Plasmodium falciparum PF3D7_0301800 (Plasmodium RESA N-terminal domain-containing protein) [O97332]

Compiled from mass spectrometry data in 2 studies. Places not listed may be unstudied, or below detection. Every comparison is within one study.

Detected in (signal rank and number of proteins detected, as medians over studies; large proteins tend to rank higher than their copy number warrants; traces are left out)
cultured cells	no. 1800 of 4100 (1 study)
gametocytes	no. 2900 of 4300 (1 study)
asexual blood stage (Plasmodium falciparum with Homo sapiens)	no. 3600 of 5900 (1 study)

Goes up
DPL deletion vs wild type, day 9 — Plasmodium falciparum IGP2 gametocytes in cultured human red blood cells — 1.9× (n=4)
DPL deletion vs wild type, day 12 — Plasmodium falciparum IGP2 gametocytes in cultured human red blood cells — 1.6× (n=4)